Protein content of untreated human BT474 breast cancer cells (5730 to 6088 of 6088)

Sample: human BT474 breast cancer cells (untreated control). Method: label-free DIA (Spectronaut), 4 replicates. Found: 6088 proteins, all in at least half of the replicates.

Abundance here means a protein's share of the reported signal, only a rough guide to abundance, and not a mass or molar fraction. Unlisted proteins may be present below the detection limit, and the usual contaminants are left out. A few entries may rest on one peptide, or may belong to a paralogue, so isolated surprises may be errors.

MBD4: 2.7 ppm; KDSR: 2.7 ppm; ZNF688: 2.6 ppm; ZNF618: 2.6 ppm; ARFRP1: 2.6 ppm; BAZ2A: 2.6 ppm; SYBU: 2.6 ppm; PPP1R16A: 2.6 ppm; MAN1A1: 2.6 ppm; PCDH1: 2.6 ppm; TAF5: 2.6 ppm; EPB41: 2.6 ppm; RASEF: 2.6 ppm; FANCG: 2.6 ppm; SEL1L: 2.6 ppm; C1orf50: 2.6 ppm; KANSL2: 2.5 ppm; AKAP13: 2.5 ppm; BLTP3B: 2.5 ppm; EML3: 2.5 ppm; INO80: 2.5 ppm; SIDT2: 2.5 ppm; ATF2: 2.5 ppm; CDC25C: 2.5 ppm.
TRAPPC14: 2.5 ppm; DAB2IP: 2.5 ppm; FASTKD1: 2.5 ppm; BLNK: 2.4 ppm; GNPAT: 2.4 ppm; PKP1: 2.4 ppm; TMEM41A: 2.4 ppm; DOP1A: 2.4 ppm; FRS2: 2.4 ppm; TAB2: 2.4 ppm; RANGRF: 2.4 ppm; TMEM41B: 2.4 ppm; SPTLC2: 2.4 ppm; RSAD1: 2.4 ppm; MTFMT: 2.4 ppm; TEX2: 2.4 ppm; DLGAP5: 2.4 ppm; UTP3: 2.4 ppm; SAMHD1: 2.3 ppm; CASZ1: 2.3 ppm; THNSL2: 2.3 ppm; AHDC1: 2.3 ppm; MAB21L4: 2.3 ppm; SEMA4B: 2.3 ppm.
WDR81: 2.3 ppm; CDC20: 2.3 ppm; MAPDA: 2.3 ppm; BRD9: 2.3 ppm; TUBGCP6: 2.3 ppm; LIN37: 2.3 ppm; CENPQ: 2.3 ppm; TMEM120A: 2.3 ppm; CENPB: 2.3 ppm; GIGYF1: 2.3 ppm; MICAL1: 2.3 ppm; ANKRD27: 2.3 ppm; WWP2: 2.3 ppm; PVALB: 2.3 ppm; UIMC1: 2.2 ppm; BRPF3: 2.2 ppm; CRYBG3: 2.2 ppm; RANBP17: 2.2 ppm; TBCK: 2.2 ppm; TDRD7: 2.2 ppm; NDUFA4: 2.2 ppm; ZNF592: 2.2 ppm; TM9SF1: 2.2 ppm; KIFC3: 2.2 ppm.
RIC8B: 2.2 ppm; UBE3B: 2.2 ppm; KCTD21: 2.2 ppm; PLCG2: 2.2 ppm; COL6A5: 2.2 ppm; WHR1: 2.2 ppm; KCNJ18/KCNJ12: 2.2 ppm; CLPTM1L: 2.2 ppm; SUGP2: 2.2 ppm; GORASP1: 2.2 ppm; BCL9: 2.2 ppm; FBXO33: 2.1 ppm; STK11IP: 2.1 ppm; WIPI1: 2.1 ppm; TBC1D2: 2.1 ppm; NSD3: 2.1 ppm; GNMT: 2.1 ppm; ADGRA3: 2.1 ppm; ATP5MC1: 2.1 ppm; DTNBP1: 2.1 ppm; CDK11A: 2.1 ppm; CRPPA: 2.1 ppm; ZNF703: 2.1 ppm; ANKRD16: 2.1 ppm.
GALNT6: 2.1 ppm; ELL: 2.1 ppm; B4GALT7: 2.1 ppm; MAGI3: 2.1 ppm; ARID5B: 2.1 ppm; MUC16: 2.1 ppm; HAUS3: 2 ppm; OTUD5: 2 ppm; RHOT1: 2 ppm; MTRF1L: 2 ppm; DCX: 2 ppm; GANC: 2 ppm; AMOTL2: 2 ppm; PCGF6: 2 ppm; ERCC8: 2 ppm; LMO7: 2 ppm; FARP2: 2 ppm; CFAP410: 2 ppm; GXYLT1: 2 ppm; FEZ2: 2 ppm; ZNF787: 2 ppm; EIF2D: 2 ppm; MMS22L: 2 ppm; SEC63: 2 ppm.
GATA4: 2 ppm; STRADA: 2 ppm; NIBAN1: 2 ppm; BICRA: 2 ppm; RAD17: 1.9 ppm; SLC25A11: 1.9 ppm; KIF18B: 1.9 ppm; NBR1: 1.9 ppm; ARL6: 1.9 ppm; ISG20: 1.9 ppm; SEPSECS: 1.9 ppm; USP38: 1.9 ppm; SH3RF1: 1.9 ppm; LAMA5: 1.9 ppm; ATP6AP1: 1.9 ppm; MEX3D: 1.9 ppm; SERINC1: 1.9 ppm; FKBPL: 1.9 ppm; CASP9: 1.9 ppm; PI4K2A: 1.9 ppm; TBC1D22B: 1.9 ppm; PEX6: 1.9 ppm; BORCS6: 1.9 ppm; HERC3: 1.9 ppm.
PLCD3: 1.9 ppm; ADGRG1: 1.9 ppm; ATRIP: 1.8 ppm; STON1: 1.8 ppm; BRPF1: 1.8 ppm; FAM83D: 1.8 ppm; RGP1: 1.8 ppm; TXNRD3: 1.8 ppm; YEATS2: 1.8 ppm; RASA2: 1.8 ppm; RMND5B: 1.8 ppm; VN1R1: 1.8 ppm; PMS2CL: 1.8 ppm; MTFR1L: 1.8 ppm; TEP1: 1.8 ppm; ZNF629: 1.8 ppm; WASF3: 1.8 ppm; ARHGEF9/SPATA13/ARHGEF4: 1.8 ppm; RGPD5: 1.8 ppm; TSC22D3: 1.8 ppm; PIGS: 1.8 ppm; SLC17A5: 1.8 ppm; OSBP2: 1.8 ppm; CGREF1: 1.8 ppm.
SUN1: 1.8 ppm; NCKAP1L: 1.8 ppm; ADAM9: 1.8 ppm; DCUN1D4: 1.7 ppm; FAM219A: 1.7 ppm; CSRP2: 1.7 ppm; RIT1: 1.7 ppm; KLHL12: 1.7 ppm; B2M: 1.7 ppm; PNKD: 1.7 ppm; HERPUD2: 1.7 ppm; RBKS: 1.7 ppm; ZFPM1: 1.7 ppm; DDX11: 1.6 ppm; NLRX1: 1.6 ppm; PRR15L: 1.6 ppm; CCT6B: 1.6 ppm; PGS1: 1.6 ppm; HMMR: 1.6 ppm; BAG4: 1.6 ppm; HELB: 1.6 ppm; PACSIN1: 1.6 ppm; WDR47: 1.6 ppm; OTUB2: 1.6 ppm.
GRPEL2: 1.6 ppm; IFT20: 1.6 ppm; TAB3: 1.5 ppm; LRRC1: 1.5 ppm; AP5S1: 1.5 ppm; ATG14: 1.5 ppm; ZFP2: 1.5 ppm; S100A8: 1.5 ppm; TMEM102: 1.5 ppm; CHID1: 1.5 ppm; SDHAF4: 1.5 ppm; ALG3: 1.5 ppm; MAP3K15: 1.5 ppm; CTNND2: 1.5 ppm; C2CD3: 1.5 ppm; KCTD9: 1.5 ppm; PAPOLG: 1.5 ppm; MICAL2: 1.5 ppm; AMN1: 1.5 ppm; TRUB2: 1.5 ppm; HPS1: 1.5 ppm; FAM185A: 1.5 ppm; KLHL20: 1.5 ppm; FLNC: 1.5 ppm.
GRIN1: 1.5 ppm; PIGT: 1.4 ppm; MNT: 1.4 ppm; AGO3: 1.4 ppm; NDUFV3: 1.4 ppm; LARP1B: 1.4 ppm; VAMP4: 1.4 ppm; FBXO44: 1.4 ppm; PHLPP1: 1.4 ppm; CDC37L1: 1.4 ppm; BRIP1: 1.4 ppm; TEPSIN: 1.4 ppm; NR2F1/NR2F2: 1.4 ppm; PI4K2B: 1.4 ppm; CERS2: 1.3 ppm; YIF1A: 1.3 ppm; CDS2: 1.3 ppm; PRKAG2: 1.3 ppm; PRDM15: 1.3 ppm; CCND3: 1.3 ppm; KATNB1: 1.3 ppm; ATP2B4: 1.3 ppm; EDEM3: 1.3 ppm; PLD2: 1.3 ppm.
SLC35A2: 1.3 ppm; COQ10A/COQ10B: 1.3 ppm; LYN/HCK: 1.2 ppm; GPD2: 1.2 ppm; SLC39A7: 1.2 ppm; PTPRS: 1.2 ppm; TNK2: 1.2 ppm; SESTD1: 1.2 ppm; SCGB1D2: 1.2 ppm; RIOK2: 1.2 ppm; PITPNM1: 1.2 ppm; PLEKHM2: 1.2 ppm; AKR1C3: 1.2 ppm; SLC35E1: 1.2 ppm; TEFM: 1.2 ppm; AKR1C2: 1.1 ppm; KIF5A: 1.1 ppm; DGKD: 1.1 ppm; RAPGEF6: 1.1 ppm; TMCC1: 1.1 ppm; GATAD1: 1.1 ppm; AMPD3: 1.1 ppm; NAALADL2: 1.1 ppm; SLC35F6: 1.1 ppm.
MAP3K6: 1.1 ppm; ZNF761: 1.1 ppm; TNFAIP8: 1.1 ppm; KMT2B: 1.1 ppm; TTYH3: 1.1 ppm; MBOAT2: 1.1 ppm; RFX5: 1.1 ppm; AZGP1: 1.1 ppm; TMTC3: 1.1 ppm; TUSC2: 1.1 ppm; PTPN13: 1.1 ppm; MOB3A: 1.1 ppm; ATP5PD: 1.1 ppm; PHOSPHO1: 1 ppm; GK: 1 ppm; TBX3: 1 ppm; HERPUD1: 1 ppm; OPHN1: 1 ppm; SMTN: 1 ppm; DHX58: 1 ppm; DDC: 1 ppm; KCTD7: 0.99 ppm; TMEM59: 0.98 ppm; SYNJ2: 0.97 ppm.
TEAD4: 0.97 ppm; ECM1: 0.96 ppm; AGPAT1: 0.96 ppm; ESRRA: 0.95 ppm; DCLRE1C: 0.95 ppm; KIF5C: 0.95 ppm; C2CD2L: 0.94 ppm; MTCL1: 0.94 ppm; DENND5A/DENND5B: 0.94 ppm; LYRM9: 0.93 ppm; OIP5: 0.93 ppm; RFFL: 0.92 ppm; MCM8: 0.91 ppm; ADPGK: 0.91 ppm; MUS81: 0.9 ppm; RAB3B: 0.9 ppm; BAP1: 0.9 ppm; ARMC7: 0.9 ppm; TAF7: 0.89 ppm; CHCHD10: 0.87 ppm; IL18R1: 0.87 ppm; TRMT13: 0.85 ppm; GPATCH3: 0.85 ppm; SEC11C: 0.84 ppm.
TNFAIP2: 0.83 ppm; GRHL1: 0.82 ppm; FAR1: 0.81 ppm; CENPC: 0.81 ppm; EMC1: 0.81 ppm; ATL1: 0.8 ppm; TRIP10: 0.79 ppm; AGTPBP1: 0.76 ppm; PLA2G2A: 0.75 ppm; COBLL1: 0.75 ppm; PLXNA4/PLXNA1: 0.74 ppm; PEDS1: 0.73 ppm; RCBTB1: 0.72 ppm; CENPH: 0.72 ppm; STK11: 0.71 ppm; CYB5R1: 0.71 ppm; TMUB2: 0.7 ppm; SNX21: 0.7 ppm; SFR1: 0.69 ppm; AKAP11: 0.68 ppm; CYC1: 0.68 ppm; ARHGEF35: 0.67 ppm; AGPAT3: 0.66 ppm; PHF20L1: 0.64 ppm.
TFDP2: 0.64 ppm; USF2: 0.64 ppm; CDC7: 0.64 ppm; CTNNAL1: 0.63 ppm; SLC25A13: 0.62 ppm; TTC17: 0.62 ppm; FGGY: 0.61 ppm; SNRNP35: 0.6 ppm; ARHGEF11: 0.6 ppm; TANGO6: 0.59 ppm; PDSS1: 0.55 ppm; AP5B1: 0.55 ppm; ZBTB1: 0.55 ppm; MED26: 0.52 ppm; CCDC149: 0.5 ppm; E2F3: 0.49 ppm; C6orf136: 0.45 ppm; SULT1C4: 0.43 ppm; NDUFA12: 0.39 ppm; PAGR1: 0.37 ppm; RAPGEFL1: 0.28 ppm; KDM6B: 0.22 ppm; SNX16: 0.12 ppm.